**CD630_07240 (Bifunctional carbon monoxide dehydrogenase/acetyl-CoA synthase,nickel-inserting subunit), Clostridioides difficile**

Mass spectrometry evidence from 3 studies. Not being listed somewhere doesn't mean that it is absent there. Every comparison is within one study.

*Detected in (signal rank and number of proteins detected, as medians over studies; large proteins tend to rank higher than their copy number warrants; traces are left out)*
* cultured cells | #720 of 1700 (2 studies)
* cultured cells (Clostridioides difficile with Agathobacter rectalis) | #870 of 1700 (1 study)

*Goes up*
* spores vs vegetative cells — spores of Clostridioides difficile 630 vs vegetative cells of Clostridioides difficile 630 grown in culture — 19-fold (n=3)